Citrobacter rodentium hupA – DNA-binding protein HU-alpha

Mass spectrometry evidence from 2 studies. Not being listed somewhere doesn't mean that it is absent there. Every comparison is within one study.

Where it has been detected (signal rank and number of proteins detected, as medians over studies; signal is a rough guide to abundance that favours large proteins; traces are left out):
colon epithelium (Mus musculus with Citrobacter rodentium)  no. 2800 of 6300 (1 study)

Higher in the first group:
EpCAM+ colonic epithelial cells sorted from distal colon of C57BL/6 mice | wild-type C. rodentium-attached cells (6 dpi) vs uninfected | 23-fold (n=3)
EpCAM+ colonic epithelial cells sorted from distal colon of C57BL/6 mice | CRM12 C. rodentium-attached cells (6 dpi) vs uninfected | 6.7-fold (n=3)
EpCAM+ colonic epithelial cells sorted from distal colon of C57BL/6 mice | C. rodentium-attached vs non-attached cells, wild-type infection at 6 dpi | 9.7-fold (n=3)
EpCAM+ colonic epithelial cells sorted from distal colon of C57BL/6 mice | C. rodentium-attached vs non-attached cells, CRM12 infection at 6 dpi | 3.8-fold (n=3)